# Oryza sativa Fructose-1,6-bisphosphatase, cytosolic (CFBP1) [Q0JHF8]

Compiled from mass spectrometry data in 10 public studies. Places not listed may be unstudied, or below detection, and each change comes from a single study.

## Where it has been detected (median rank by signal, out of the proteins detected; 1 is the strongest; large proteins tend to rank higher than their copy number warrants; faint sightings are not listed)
* leaf (Oryza sativa with Magnaporthe oryzae)  rank 94 of 2300 (1 study)
* leaf  rank 190 of 4500 (8 studies, middle half 110 to 830)
* seedling  rank 300 of 4200 (1 study)
* leaf (Oryza sativa with Schizotetranychus oryzae)  rank 230 of 510 (1 study)
* shoot  rank 1200 of 4300 (1 study)
* shoot (Oryza sativa with Rhizoctonia solani)  rank 1200 of 4300 (1 study)